# Felis catus PITPNA, Phosphatidylinositol transfer protein alpha isoform [A0ABI8ALP5]

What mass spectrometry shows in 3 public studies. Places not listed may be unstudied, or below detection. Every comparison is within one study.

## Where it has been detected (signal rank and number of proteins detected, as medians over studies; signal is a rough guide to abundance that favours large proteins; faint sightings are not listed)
oocytes: no. 950 of 3200 (1 study)
brain: no. 630 of 1300 (1 study)
renal cortex: no. 1200 of 2600 (1 study)
renal medulla: no. 1200 of 2400 (1 study)